Title: Arabidopsis thaliana At4g19190, Uncharacterized zinc finger CCHC domain-containing protein At4g19190

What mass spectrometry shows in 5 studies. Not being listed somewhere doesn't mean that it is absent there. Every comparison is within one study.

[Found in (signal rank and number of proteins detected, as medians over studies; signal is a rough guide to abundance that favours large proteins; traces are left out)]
* whole plant — no. 6400 of 10000 (1 study)

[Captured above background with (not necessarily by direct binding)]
* anti-GFP pull-downs from 5-day-old Arabidopsis thaliana seedlings | TML-AP-2μ-linker-GFP pull-down vs Col-0 control pull-down | 2.8x (n=3)
* streptavidin pull-downs from 10-day-old Arabidopsis thaliana seedlings | PININ-TurboID vs TurboID-YFP control | 15x (n=3)
* streptavidin pull-downs from 10-day-old Arabidopsis thaliana seedlings | SR45-TurboID vs TurboID-YFP control | 34x (n=3)
* anti-GFP pull-downs from nucleus-enriched extracts of 10-day-old Arabidopsis thaliana seedlings | ACINUS-VENUS-TurboID pull-down vs YFP-TurboID control pull-down | 8.2x (n=3)
* streptavidin pull-downs from biotin-treated Arabidopsis thaliana seedlings expressing TurboID fusions | RSB-TurboID pull-down vs YFP-TurboID control | 100x (n=3)